Title: Small molecules in human pancreatic cyst fluid from low-grade intraductal papillary mucinous neoplasms (positive-ion LC-MS)

These are pancreatic cyst fluids aspirated immediately after surgical resection of intraductal papillary mucinous neoplasms (IPMNs) with low-grade dysplasia and no malignant transformation. IPMNs are mucinous cystic precursors of pancreatic cancer, and metabolites in the cyst fluid are being explored to tell harmless lesions from dangerous ones. Untargeted reversed-phase LC-MS in positive ion mode favours amines, amino acids, acylcarnitines and neutral lipids.

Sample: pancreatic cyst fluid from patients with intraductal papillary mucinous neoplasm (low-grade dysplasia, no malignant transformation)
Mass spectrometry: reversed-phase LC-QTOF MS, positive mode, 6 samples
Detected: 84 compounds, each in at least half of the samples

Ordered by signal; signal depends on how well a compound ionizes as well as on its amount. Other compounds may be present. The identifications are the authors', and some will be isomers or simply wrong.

Isoleucine
3-Methylxanthine	seen in 3 of 6
Tryptophan	seen in 3 of 6
Tyrosine
Valine
1-Methylxanthine	seen in 3 of 6
Uric acid
Methionine
5-Aminopentanoic acid
Hypoxanthine	seen in 5 of 6
Phenylalanine
Caffeine
Pyroglutamic acid
Theobromine
Choline
N-Acetylserine	seen in 5 of 6
Isobutyrylcarnitine (tentative)	seen in 5 of 6
Isovalerylcarnitine (tentative)	seen in 5 of 6
Octanoylcarnitine (tentative)
Kynurenine	seen in 5 of 6
Hippuric acid	seen in 5 of 6
CAR 8:1 (tentative)	seen in 5 of 6
Citric acid
CAR 3:0 (tentative)	seen in 4 of 6
LPC 16:0	seen in 4 of 6
Cholesterol	seen in 5 of 6
alpha-Tocopherol	seen in 3 of 6
MG 18:1	seen in 4 of 6
25-Hydroxycholesterol
Hexanoylcarnitine (tentative)
Cortisol
LPE 18:0	seen in 3 of 6
3-Hydroxybenzaldehyde	seen in 5 of 6
Acetaminophen	seen in 3 of 6
Theophylline	seen in 3 of 6
Glucose
Lysine
Biliverdin
Creatine	seen in 4 of 6
Indole-3-acetic acid
Guanosine	seen in 4 of 6
Carnitine
Arginine
4-Hydroxyproline	seen in 5 of 6
Azelaic acid	seen in 5 of 6
Glutarylcarnitine (tentative)	seen in 4 of 6
Glycocholic acid
Epinephrine	seen in 5 of 6
CAR 12:1 (tentative)	seen in 4 of 6
Uridine	seen in 5 of 6
4-Guanidinobutanoic acid	seen in 4 of 6
5'-Methylthioadenosine
DG 16:0_16:0
Asparagine	seen in 5 of 6
Alpha-linolenic acid
3-(4-Hydroxyphenyl)lactic acid	seen in 4 of 6
Pantothenic acid	seen in 5 of 6
Spermidine	seen in 4 of 6
Suberic acid	seen in 5 of 6
1-Methyladenosine
Oleic acid
Cortisone
Thyroxine	seen in 5 of 6
MG 14:0
Ornithine	seen in 5 of 6
Adipic acid	seen in 4 of 6
Elaidic acid	seen in 4 of 6
5-Hydroxytryptophan	seen in 3 of 6
Raffinose	seen in 5 of 6
Sebacic acid	seen in 5 of 6
Cystathionine	seen in 5 of 6
Corticosterone
Sucrose	seen in 3 of 6
Proline	seen in 3 of 6
Phosphocholine	seen in 3 of 6
Kynurenic acid	seen in 3 of 6
3-Methyladipic acid	seen in 3 of 6
S-Adenosylhomocysteine	seen in 4 of 6
Methyl indole-3-acetate	seen in 3 of 6
Carnosine	seen in 3 of 6
Nonanoic acid	seen in 3 of 6
Thromboxane B2	seen in 3 of 6
N-Acetylphenylalanine	seen in 3 of 6
AMP	seen in 3 of 6

Amino acids lead the ranking, particularly isoleucine, tryptophan, tyrosine and valine. Caffeine and its breakdown products 3-methylxanthine, 1-methylxanthine, theobromine and theophylline are prominent, which reflects the patients' diet. A series of short- and medium-chain acylcarnitines was identified only tentatively.